## APOB, Apolipoprotein B in Canis lupus

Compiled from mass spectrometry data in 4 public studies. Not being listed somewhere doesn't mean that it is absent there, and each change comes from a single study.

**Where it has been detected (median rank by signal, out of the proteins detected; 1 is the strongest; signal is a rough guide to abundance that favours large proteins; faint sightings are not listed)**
  blood plasma | no. 56 of 220 (1 study)

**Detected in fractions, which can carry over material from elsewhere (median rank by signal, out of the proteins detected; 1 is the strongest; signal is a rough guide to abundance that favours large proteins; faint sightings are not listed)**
  blood serum, depleted of abundant proteins | no. 13 of 370 (1 study)
  cerebrospinal fluid, SEC fraction 4 | no. 290 of 1100 (1 study)
  cerebrospinal fluid, SEC fraction 5 | no. 330 of 1200 (1 study)
  jejunum, mucus | no. 780 of 3500 (1 study)
  ileum, mucus | no. 800 of 3100 (1 study)
  duodenum, mucus | no. 880 of 3300 (1 study)

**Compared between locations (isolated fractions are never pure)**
  SEC fraction 3 (EV-enriched) vs intact CSF, in pooled cerebrospinal fluid from dogs: 9.7-fold higher (n=3)
  SEC fraction 3 vs SEC fraction 4, in pooled cerebrospinal fluid from dogs: 2.6-fold lower (n=3)